Bos taurus AP3B1 (AP-3 complex subunit beta-1)

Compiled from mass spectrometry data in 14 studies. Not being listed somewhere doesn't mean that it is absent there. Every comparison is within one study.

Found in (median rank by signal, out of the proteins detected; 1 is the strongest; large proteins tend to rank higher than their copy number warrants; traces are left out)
  kidney  #680 of 5200 (1 study)
  granulosa cells  #1100 of 4100 (1 study)
  anterior pituitary  #1100 of 3800 (1 study)
  blastocyst  #920 of 2200 (2 studies, 770 to 1100)
  testis  #1300 of 4400 (1 study)
  myoblasts  #1400 of 4800 (1 study)
  rumen epithelium  #1100 of 3000 (1 study)
  endometrial epithelial cells  #880 of 1700 (1 study)
  MDBK cells  #1200 of 3100 (1 study)
  MDBK cells (Bos taurus with Caprine alphaherpesvirus 1)  #1300 of 3100 (1 study)
  arcuate nucleus  #1700 of 4300 (1 study)
  corpus luteum  #1100 of 1700 (1 study)
  submandibular gland  #1700 of 3100 (1 study)

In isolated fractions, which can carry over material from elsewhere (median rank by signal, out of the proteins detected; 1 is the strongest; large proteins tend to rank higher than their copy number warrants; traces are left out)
  fetal bovine serum, small extracellular vesicles  #200 of 800 (1 study)

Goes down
  pregnancy month >7 vs month 1-2 [corpus luteum of German Fleckvieh dairy cows]: 2.9x (n=8)